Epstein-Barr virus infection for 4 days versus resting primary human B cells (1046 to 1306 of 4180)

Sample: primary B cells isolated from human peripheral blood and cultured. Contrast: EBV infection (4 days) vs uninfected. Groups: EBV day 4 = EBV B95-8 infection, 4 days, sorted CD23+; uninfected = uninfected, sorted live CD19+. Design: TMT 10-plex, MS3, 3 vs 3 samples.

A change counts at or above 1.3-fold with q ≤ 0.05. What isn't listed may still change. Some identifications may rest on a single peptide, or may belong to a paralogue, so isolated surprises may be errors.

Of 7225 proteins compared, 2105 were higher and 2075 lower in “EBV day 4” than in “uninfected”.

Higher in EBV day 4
symbol	accession	protein	fold change	same direction in	q
ALDH18A1	P54886	Delta-1-pyrroline-5-carboxylate synthase	2.7×	3/3	0.0001
IKZF2	Q9UKS7	Zinc finger protein Helios	2.7×	3/3	0.0005
S100A13	Q99584	Protein S100-A13	2.7×	3/3	0.02
EIF4A1	P60842	Eukaryotic initiation factor 4A-I	2.7×	3/3	9e-05
LIME1	Q9H400	Lck-interacting transmembrane adapter 1	2.7×	2/2	0.02
SLAMF1	Q13291	Signaling lymphocytic activation molecule	2.7×	3/3	0.0002
CASP8AP2	Q9UKL3	CASP8-associated protein 2	2.7×	3/3	0.0002
SASS6	Q6UVJ0	Spindle assembly abnormal protein 6 homolog	2.7×	3/3	0.008
CLUAP1	Q96AJ1	Clusterin-associated protein 1	2.7×	2/2	0.02
EIF5B	O60841	Eukaryotic translation initiation factor 5B	2.7×	3/3	4e-05
TRUB2	O95900	Pseudouridylate synthase TRUB2, mitochondrial	2.7×	3/3	0.0002
ZFP92	A6NM28	Zinc finger protein 92 homolog	2.7×	3/3	0.003
NOLC1	Q14978	Nucleolar and coiled-body phosphoprotein 1	2.7×	3/3	4e-05
PARVB	Q9HBI1	Beta-parvin	2.7×	3/3	0.0007
SIL1	Q9H173	Nucleotide exchange factor SIL1	2.7×	3/3	0.009
SLC25A32	Q9H2D1	Solute carrier family 25 member 32	2.7×	3/3	0.0003
ZNF93	P35789	Zinc finger protein 93	2.7×	3/3	0.005
NLRP2	Q9NX02	NACHT, LRR and PYD domains-containing protein 2	2.7×	3/3	0.0001
TMEM135	Q86UB9	Transmembrane protein 135	2.7×	2/2	0.003
EPDR1	Q9UM22	Mammalian ependymin-related protein 1	2.7×	3/3	0.003
SUV39H1	O43463	Histone-lysine N-methyltransferase SUV39H1	2.7×	3/3	0.0005
PSMG1	O95456	Proteasome assembly chaperone 1	2.7×	3/3	0.01
TNFSF10	P50591	Tumor necrosis factor ligand superfamily member 10	2.7×	2/2	0.02
LAP3	P28838	Cytosol aminopeptidase	2.7×	3/3	4e-05
MATK	P42679	Megakaryocyte-associated tyrosine-protein kinase	2.6×	2/2	0.003
RTN3	O95197	Reticulon-3	2.6×	3/3	0.02
GCSAM	Q8N6F7	Germinal center-associated signaling and motility protein	2.6×	2/2	0.007
SNAPC4	Q5SXM2	snRNA-activating protein complex subunit 4	2.6×	3/3	0.01
SLBP	Q14493	Histone RNA hairpin-binding protein	2.6×	3/3	8e-05
CDK5RAP1	Q96SZ6	Mitochondrial tRNA methylthiotransferase CDK5RAP1	2.6×	3/3	0.0008
ALKBH1	Q13686	Nucleic acid dioxygenase ALKBH1	2.6×	3/3	0.0008
KIDINS220	Q9ULH0	Kinase D-interacting substrate of 220 kDa	2.6×	3/3	0.0001
HOMER1	Q86YM7	Homer protein homolog 1	2.6×	3/3	0.0003
CENPS	Q8N2Z9	Centromere protein S	2.6×	3/3	0.002
AGPS	O00116	Alkyldihydroxyacetonephosphate synthase, peroxisomal	2.6×	3/3	0.0005
CENPO	Q9BU64	Centromere protein O	2.6×	2/2	0.03
MAP7	Q14244	Ensconsin	2.6×	2/2	0.02
LARP1	Q6PKG0	La-related protein 1	2.6×	3/3	4e-05
TXLNA	P40222	Alpha-taxilin	2.6×	3/3	9e-05
SLX9	Q9NSI2	Ribosome biogenesis protein SLX9 homolog	2.6×	3/3	0.0002
FILIP1L	Q4L180	Filamin A-interacting protein 1-like	2.6×	3/3	0.005
MINPP1	Q9UNW1	Multiple inositol polyphosphate phosphatase 1	2.6×	3/3	0.002
GEMIN6	Q8WXD5	Gem-associated protein 6	2.6×	3/3	0.0005
DNAJC3	Q13217	DnaJ homolog subfamily C member 3	2.6×	3/3	0.0001
FAR1	Q8WVX9	Fatty acyl-CoA reductase 1	2.6×	2/2	0.02
NSDHL	Q15738	Sterol-4-alpha-carboxylate 3-dehydrogenase, decarboxylating	2.6×	3/3	7e-05
ATF3	P18847	Cyclic AMP-dependent transcription factor ATF-3	2.6×	3/3	0.004
HLTF	Q14527	Helicase-like transcription factor	2.6×	3/3	6e-05
CEBPZ	Q03701	CCAAT/enhancer-binding protein zeta	2.6×	3/3	6e-05
CNTNAP1	P78357	Contactin-associated protein 1	2.6×	3/3	0.03
PPP1R14B	Q96C90	Protein phosphatase 1 regulatory subunit 14B	2.6×	3/3	0.002
JAK3	P52333	Tyrosine-protein kinase JAK3	2.6×	3/3	0.0001
ANKZF1	Q9H8Y5	tRNA endonuclease ANKZF1	2.6×	3/3	0.0007
AAGAB	Q6PD74	Alpha- and gamma-adaptin-binding protein p34	2.6×	3/3	0.003
KDM5D	Q9BY66	Lysine-specific demethylase 5D	2.6×	2/2	0.003
IRF4	Q15306	Interferon regulatory factor 4	2.6×	3/3	0.0002
ENTPD1	P49961	Ectonucleoside triphosphate diphosphohydrolase 1	2.6×	3/3	0.0001
RB1	P06400	Retinoblastoma-associated protein	2.6×	3/3	6e-05
CGN	Q9P2M7	Cingulin	2.6×	3/3	0.03
NUDT15	Q9NV35	Nucleotide triphosphate diphosphatase NUDT15	2.6×	2/2	0.001
MRM1	Q6IN84	rRNA methyltransferase 1, mitochondrial	2.6×	3/3	8e-05
SPAG1	Q07617	Sperm-associated antigen 1	2.6×	3/3	0.0001
IER5	Q5VY09	Immediate early response gene 5 protein	2.6×	2/2	0.007
ZBED4	O75132	Zinc finger BED domain-containing protein 4	2.6×	2/2	0.01
FTSJ1	Q9UET6	tRNA (cytidine(32)/guanosine(34)-2'-O)-methyltransferase	2.6×	3/3	0.0002
ATP2A2	P16615	Sarcoplasmic/endoplasmic reticulum calcium ATPase 2	2.5×	3/3	4e-05
IPCEF1	Q8WWN9	Interactor protein for cytohesin exchange factors 1	2.5×	3/3	0.002
CARNMT1	Q8N4J0	Carnosine N-methyltransferase	2.5×	3/3	0.0004
PPA1	Q15181	Inorganic pyrophosphatase	2.5×	3/3	6e-05
COX18	Q8N8Q8	Cytochrome c oxidase assembly protein COX18, mitochondrial	2.5×	3/3	0.0008
ZHX1	Q9UKY1	Zinc fingers and homeoboxes protein 1	2.5×	3/3	0.0004
NRDC	O43847	Nardilysin	2.5×	3/3	0.0002
LYAR	Q9NX58	Cell growth-regulating nucleolar protein	2.5×	3/3	0.0001
CEP131	Q9UPN4	Centrosomal protein of 131 kDa	2.5×	3/3	0.0002
CENPT	Q96BT3	Centromere protein T	2.5×	3/3	0.003
TCEAL8	Q8IYN2	Transcription elongation factor A protein-like 8	2.5×	2/2	0.02
TTC31	Q49AM3	Tetratricopeptide repeat protein 31	2.5×	2/2	0.007
STAT1	P42224	Signal transducer and activator of transcription 1-alpha/beta	2.5×	3/3	0.0001
GPHN	Q9NQX3	Gephyrin	2.5×	3/3	0.0002
LARP4B	Q92615	La-related protein 4B	2.5×	3/3	0.0001
TVP23B	Q9NYZ1	Golgi apparatus membrane protein TVP23 homolog B	2.5×	3/3	0.01
FIGNL1	Q6PIW4	Fidgetin-like protein 1	2.5×	3/3	0.003
P4HTM	Q9NXG6	Transmembrane prolyl 4-hydroxylase	2.5×	2/2	0.02
MARCKS	P29966	Myristoylated alanine-rich C-kinase substrate	2.5×	3/3	8e-05
TRPM2	O94759	Transient receptor potential cation channel subfamily M member 2	2.5×	2/2	0.03
WASF1	Q92558	Actin-binding protein WASF1	2.5×	3/3	0.001
ADAM9	Q13443	Disintegrin and metalloproteinase domain-containing protein 9	2.5×	3/3	0.003
ARMC9	Q7Z3E5	LisH domain-containing protein ARMC9	2.5×	2/2	0.01
PHLDB3	Q6NSJ2	Pleckstrin homology-like domain family B member 3	2.5×	3/3	0.003
CMC1	Q7Z7K0	COX assembly mitochondrial protein homolog	2.5×	3/3	0.0005
IDI1	Q13907	Isopentenyl-diphosphate Delta-isomerase 1	2.5×	3/3	0.0002
PABPC4	Q13310	Polyadenylate-binding protein 4	2.5×	3/3	7e-05
CACYBP	Q9HB71	Calcyclin-binding protein	2.5×	3/3	6e-05
IP6K2	Q9UHH9	Inositol hexakisphosphate kinase 2	2.5×	2/2	0.04
ENG	P17813	Endoglin	2.5×	3/3	0.02
FKBP9	O95302	Peptidyl-prolyl cis-trans isomerase FKBP9	2.5×	3/3	0.004
SMN1	Q16637	Survival motor neuron protein	2.5×	3/3	0.0002
DHX33	Q9H6R0	ATP-dependent RNA helicase DHX33	2.5×	3/3	0.001
DNAAF2	Q9NVR5	Protein kintoun	2.5×	3/3	0.0008
DNAJC1	Q96KC8	DnaJ homolog subfamily C member 1	2.5×	3/3	0.001
TBCD	Q9BTW9	Tubulin-specific chaperone D	2.5×	3/3	0.0004
SACS	Q9NZJ4	Sacsin	2.5×	3/3	0.0006
WARS1	P23381	Tryptophan--tRNA ligase, cytoplasmic	2.5×	3/3	0.0002
RABEPK	Q7Z6M1	Rab9 effector protein with kelch motifs	2.5×	3/3	0.0003
STAU2	Q9NUL3	Double-stranded RNA-binding protein Staufen homolog 2	2.5×	3/3	0.0003
PI4K2B	Q8TCG2	Phosphatidylinositol 4-kinase type 2-beta	2.4×	3/3	0.02
MX2	P20592	Interferon-induced GTP-binding protein Mx2	2.4×	3/3	5e-05
TMEM131L	A2VDJ0	Transmembrane protein 131-like	2.4×	3/3	0.0001
IMMP2L	Q96T52	Mitochondrial inner membrane protease subunit 2	2.4×	2/2	0.03
GART	P22102	Trifunctional purine biosynthetic protein adenosine-3	2.4×	3/3	0.0002
SC5D	O75845	Lathosterol oxidase	2.4×	3/3	0.01
SRA1	Q9HD15	Steroid receptor RNA activator 1	2.4×	3/3	0.0003
AHSA1	O95433	Activator of 90 kDa heat shock protein ATPase homolog 1	2.4×	3/3	6e-05
RANBP6	O60518	Ran-binding protein 6	2.4×	3/3	0.005
DHCR7	Q9UBM7	7-dehydrocholesterol reductase	2.4×	3/3	0.001
SRR	Q9GZT4	Serine racemase	2.4×	3/3	0.001
NIP7	Q9Y221	60S ribosome subunit biogenesis protein NIP7 homolog	2.4×	3/3	0.0005
TBCE	Q15813	Tubulin-specific chaperone E	2.4×	3/3	0.0001
IFT70A	Q86WT1	Intraflagellar transport protein 70A	2.4×	3/3	0.01
CLNS1A	P54105	Methylosome subunit pICln	2.4×	3/3	0.0006
MMACHC	Q9Y4U1	Cyanocobalamin reductase / alkylcobalamin dealkylase	2.4×	2/2	0.03
FAS	P25445	Tumor necrosis factor receptor superfamily member 6	2.4×	3/3	0.005
QSER1	Q2KHR3	Glutamine and serine-rich protein 1	2.4×	2/2	0.01
CCR10	P46092	C-C chemokine receptor type 10	2.4×	2/2	0.04
SHQ1	Q6PI26	Protein SHQ1 homolog	2.4×	3/3	0.002
GNA15	P30679	Guanine nucleotide-binding protein subunit alpha-15	2.4×	3/3	0.007
IMPDH2	P12268	Inosine-5'-monophosphate dehydrogenase 2	2.4×	3/3	5e-05
NME2	P22392	Nucleoside diphosphate kinase B	2.4×	3/3	4e-05
FKBP4	Q02790	Peptidyl-prolyl cis-trans isomerase FKBP4	2.4×	3/3	5e-05
GRSF1	Q12849	G-rich sequence factor 1	2.4×	3/3	0.004

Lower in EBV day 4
gene	accession	name	fold change	same direction in	q
PRKCE	Q02156	Protein kinase C epsilon type	2.3×	3/3	0.0001
LASP1	Q14847	LIM and SH3 domain protein 1	2.3×	3/3	5e-05
BPHL	Q86WA6	Serine hydrolase BPHL	2.3×	3/3	0.0005
TATDN3	Q17R31	Deoxyribonuclease TATDN3	2.3×	2/2	0.001
KICS2	Q96MD2	KICSTOR subunit 2	2.3×	3/3	0.0002
MTSS1	O43312	Protein MTSS 1	2.3×	3/3	8e-05
HIP1R	O75146	Huntingtin-interacting protein 1-related protein	2.3×	3/3	6e-05
NSL1	Q96IY1	Kinetochore-associated protein NSL1 homolog	2.3×	3/3	0.0005
WDR44	Q5JSH3	WD repeat-containing protein 44	2.3×	3/3	0.0001
BMF	Q96LC9	Bcl-2-modifying factor	2.3×	2/2	0.02
INPP5D	Q92835	Phosphatidylinositol 3,4,5-trisphosphate 5-phosphatase 1	2.2×	3/3	5e-05
IRS1	P35568	Insulin receptor substrate 1	2.2×	2/2	0.02
MOB4	Q9Y3A3	MOB-like protein phocein	2.2×	3/3	0.0001
BPGM	P07738	Bisphosphoglycerate mutase	2.2×	3/3	0.0008
ECHS1	P30084	Enoyl-CoA hydratase, mitochondrial	2.2×	3/3	6e-05
EEIG1	Q5T9C2	Early estrogen-induced gene 1 protein	2.2×	3/3	0.001
AFF3	P51826	AF4/FMR2 family member 3	2.2×	3/3	9e-05
KMT2E	Q8IZD2	Inactive histone-lysine N-methyltransferase 2E	2.2×	3/3	0.0001
TRAPPC9	Q96Q05	Trafficking protein particle complex subunit 9	2.2×	3/3	6e-05
PMF1	Q6P1K2	Polyamine-modulated factor 1	2.2×	3/3	0.002
PHLPP1	O60346	PH domain leucine-rich repeat-containing protein phosphatase 1	2.2×	2/2	0.004
HS1BP3	Q53T59	HCLS1-binding protein 3	2.2×	3/3	0.0005
VAV2	P52735	Guanine nucleotide exchange factor VAV2	2.2×	3/3	9e-05
FBXW11	Q9UKB1	F-box/WD repeat-containing protein 11	2.2×	3/3	0.001
SOS2	Q07890	Son of sevenless homolog 2	2.2×	3/3	0.002
PRKACB	P22694	cAMP-dependent protein kinase catalytic subunit beta	2.2×	3/3	8e-05
SMAP2	Q8WU79	Stromal membrane-associated protein 2	2.2×	3/3	0.0004
RFX1	P22670	MHC class II regulatory factor RFX1	2.2×	3/3	0.0003
NFATC2	Q13469	Nuclear factor of activated T-cells, cytoplasmic 2	2.2×	3/3	0.0003
EPB41L3	Q9Y2J2	Band 4.1-like protein 3	2.2×	3/3	0.0002
BRI3	O95415	Membrane protein BRI3	2.2×	3/3	0.004
CTCF	P49711	Transcriptional repressor CTCF	2.2×	3/3	7e-05
CAP1	Q01518	Adenylyl cyclase-associated protein 1	2.2×	3/3	0.0001
TBC1D17	Q9HA65	TBC1 domain family member 17	2.2×	3/3	0.0002
ANXA11	P50995	Annexin A11	2.2×	3/3	0.0001
PPM1F	P49593	Protein phosphatase 1F	2.2×	3/3	0.002
ACSS1	Q9NUB1	Acetyl-coenzyme A synthetase 2-like, mitochondrial	2.2×	3/3	0.0003
SIGLEC10	Q96LC7	Sialic acid-binding Ig-like lectin 10	2.2×	2/2	0.03
KLF12	Q9Y4X4	Krueppel-like factor 12	2.2×	3/3	0.003
NR4A3	Q92570	Nuclear receptor subfamily 4 group A member 3	2.2×	2/2	0.007
COTL1	Q14019	Coactosin-like protein	2.2×	3/3	0.0001
BCAS3	Q9H6U6	BCAS3 microtubule associated cell migration factor	2.2×	3/3	0.0005
ZNF800	Q2TB10	Zinc finger protein 800	2.2×	3/3	0.0002
AGO4	Q9HCK5	Protein argonaute-4	2.2×	3/3	0.0005
PGGHG	Q32M88	Protein-glucosylgalactosylhydroxylysine glucosidase	2.2×	2/2	0.02
ELMO2	Q96JJ3	Engulfment and cell motility protein 2	2.2×	3/3	0.0004
PXK	Q7Z7A4	PX domain-containing protein kinase-like protein	2.2×	3/3	0.0003
DBNL	Q9UJU6	Drebrin-like protein	2.2×	3/3	7e-05
PRKRIP1	Q9H875	PRKR-interacting protein 1	2.2×	3/3	0.0001
VPS8	Q8N3P4	Vacuolar protein sorting-associated protein 8 homolog	2.2×	3/3	8e-05
DAP	P51397	Death-associated protein 1	2.2×	3/3	0.0001
UBXN6	Q9BZV1	UBX domain-containing protein 6	2.2×	3/3	0.0003
GRAMD4	Q6IC98	GRAM domain-containing protein 4	2.2×	3/3	0.001
FCGR2B	P31994	Low affinity immunoglobulin gamma Fc region receptor II-b	2.2×	3/3	0.002
VCL	P18206	Vinculin	2.2×	3/3	5e-05
GBA2	Q9HCG7	Non-lysosomal glucosylceramidase	2.2×	2/2	0.02
C1orf198	Q9H425	Uncharacterized protein C1orf198	2.2×	3/3	0.005
GMEB1	Q9Y692	Glucocorticoid modulatory element-binding protein 1	2.2×	3/3	0.0005
GRB2	P62993	Growth factor receptor-bound protein 2	2.2×	3/3	8e-05
ACAD8	Q9UKU7	Isobutyryl-CoA dehydrogenase, mitochondrial	2.2×	3/3	0.0003
GMEB2	Q9UKD1	Glucocorticoid modulatory element-binding protein 2	2.2×	3/3	0.002
RABEP2	Q9H5N1	Rab GTPase-binding effector protein 2	2.2×	3/3	9e-05
NRF1	Q16656	Nuclear respiratory factor 1	2.2×	3/3	0.001
TCHP	Q9BT92	Trichoplein keratin filament-binding protein	2.2×	2/2	0.006
ZFX	P17010	Zinc finger X-chromosomal protein	2.2×	3/3	0.0006
LEMD2	Q8NC56	LEM domain-containing protein 2	2.2×	3/3	0.0004
ARID4A	P29374	AT-rich interactive domain-containing protein 4A	2.2×	3/3	0.001
PRUNE1	Q86TP1	Exopolyphosphatase PRUNE1	2.2×	2/2	0.008
TANGO2	Q6ICL3	Transport and Golgi organization protein 2 homolog	2.2×	3/3	0.0009
AUH	Q13825	Methylglutaconyl-CoA hydratase, mitochondrial	2.2×	3/3	0.0004
VPS4B	O75351	Vacuolar protein sorting-associated protein 4B	2.2×	3/3	9e-05
SOD1	P00441	Superoxide dismutase [Cu-Zn]	2.2×	3/3	0.0003
SEPTIN1	Q8WYJ6	Septin-1	2.2×	3/3	0.0002
PIN4	Q9Y237	Peptidyl-prolyl cis-trans isomerase NIMA-interacting 4	2.2×	3/3	0.0001
SYNE1	Q8NF91	Nesprin-1	2.2×	3/3	6e-05
MYO1B	O43795	Unconventional myosin-Ib	2.2×	3/3	0.0004
NGLY1	Q96IV0	Peptide-N(4)-(N-acetyl-beta-glucosaminyl)asparagine amidase	2.2×	3/3	0.0002
PDXK	O00764	Pyridoxal kinase	2.2×	3/3	0.0003
TTC7A	Q9ULT0	Tetratricopeptide repeat protein 7A	2.2×	3/3	0.0002
CCDC71	Q8IV32	Coiled-coil domain-containing protein 71	2.2×	3/3	0.001
C2orf42	Q9NWW7	Uncharacterized protein C2orf42	2.2×	2/2	0.003
YWHAB	P31946	14-3-3 protein beta/alpha	2.2×	3/3	6e-05
SQOR	Q9Y6N5	Sulfide:quinone oxidoreductase, mitochondrial	2.2×	3/3	0.0002
SIK3	H0Y4E8	Serine/threonine-protein kinase SIK3	2.2×	3/3	0.003
BLOC1S5	Q8TDH9	Biogenesis of lysosome-related organelles complex 1 subunit 5	2.2×	3/3	0.0001
FBXL17	Q9UF56	F-box/LRR-repeat protein 17	2.1×	3/3	0.003
DSN1	Q9H410	Kinetochore-associated protein DSN1 homolog	2.1×	3/3	8e-05
RCN2	Q14257	Reticulocalbin-2	2.1×	3/3	0.0002
HDGFL3	Q9Y3E1	Hepatoma-derived growth factor-related protein 3	2.1×	3/3	0.001
POLB	P06746	DNA polymerase beta	2.1×	3/3	0.0002
GMFG	O60234	Glia maturation factor gamma	2.1×	3/3	9e-05
PRKD3	O94806	Serine/threonine-protein kinase D3	2.1×	3/3	0.0002
COX7A2	P14406	Cytochrome c oxidase subunit 7A2, mitochondrial	2.1×	3/3	0.02
ADD2	P35612	Beta-adducin	2.1×	3/3	0.0001
RBL2	Q08999	Retinoblastoma-like protein 2	2.1×	3/3	0.0003
C7orf25	Q9BPX7	UPF0415 protein C7orf25	2.1×	3/3	0.03
GATD1	Q8NB37	Glutamine amidotransferase-like class 1 domain-containing protein 1	2.1×	3/3	0.0003
ICAM3	P32942	Intercellular adhesion molecule 3	2.1×	3/3	0.0003
MDH1	P40925	Malate dehydrogenase, cytoplasmic	2.1×	3/3	0.0001
KAT6A	Q92794	Histone acetyltransferase KAT6A	2.1×	3/3	0.0001
MLYCD	O95822	Malonyl-CoA decarboxylase, mitochondrial	2.1×	3/3	0.0002
SUMO3	P55854	Small ubiquitin-related modifier 3	2.1×	3/3	0.0003
APOOL	Q6UXV4	MICOS complex subunit MIC27	2.1×	3/3	0.0008
DLST	P36957	Dihydrolipoyllysine-residue succinyltransferase component of 2-oxoglutarate dehydrogenase complex, mitochondrial	2.1×	3/3	0.0003
RECQL	P46063	ATP-dependent DNA helicase Q1	2.1×	3/3	6e-05
ZC2HC1A	Q96GY0	Zinc finger C2HC domain-containing protein 1A	2.1×	3/3	0.0008
SYNE3	Q6ZMZ3	Nesprin-3	2.1×	3/3	0.0001
C1orf174	Q8IYL3	UPF0688 protein C1orf174	2.1×	2/2	0.003
BCOR	Q6W2J9	BCL-6 corepressor	2.1×	3/3	0.0005
PYGB	P11216	Glycogen phosphorylase, brain form	2.1×	3/3	6e-05
ANP32A	P39687	Acidic leucine-rich nuclear phosphoprotein 32 family member A	2.1×	3/3	7e-05
TBC1D10C	Q8IV04	Carabin	2.1×	3/3	0.01
TMEM106A	Q96A25	Transmembrane protein 106A	2.1×	3/3	0.005
ZNF384	Q8TF68	Zinc finger protein 384	2.1×	3/3	0.0002
FGFR1OP2	Q9NVK5	FGFR1 oncogene partner 2	2.1×	3/3	0.001
CNDP2	Q96KP4	Cytosolic non-specific dipeptidase	2.1×	3/3	5e-05
MEN1	O00255	Menin	2.1×	3/3	0.0002
UIMC1	Q96RL1	BRCA1-A complex subunit RAP80	2.1×	3/3	0.002
DECR1	Q16698	2,4-dienoyl-CoA reductase [(3E)-enoyl-CoA-producing], mitochondrial	2.1×	3/3	7e-05
SDHB	P21912	Succinate dehydrogenase [ubiquinone] iron-sulfur subunit, mitochondrial	2.1×	3/3	0.001
INPP5F	Q9Y2H2	Phosphatidylinositide phosphatase SAC2	2.1×	2/2	0.003
MRNIP	Q6NTE8	MRN complex-interacting protein	2.1×	2/2	0.01
ICOSLG	O75144	ICOS ligand	2.1×	3/3	0.001
TKFC	Q3LXA3	Triokinase/FMN cyclase	2.1×	3/3	0.0002
RUBCNL	Q9H714	Protein associated with UVRAG as autophagy enhancer	2.1×	2/2	0.01
CASP8	Q14790	Caspase-8	2.1×	3/3	0.0004
NUMA1	Q14980	Nuclear mitotic apparatus protein 1	2.1×	3/3	6e-05
VPS26B	Q4G0F5	Vacuolar protein sorting-associated protein 26B	2.1×	3/3	0.0003
DNAJC10	Q8IXB1	DnaJ homolog subfamily C member 10	2.1×	3/3	0.0001
SP140	Q13342	Nuclear body protein SP140	2.1×	3/3	6e-05
GSTT1	P30711	Glutathione S-transferase theta-1	2.1×	3/3	0.004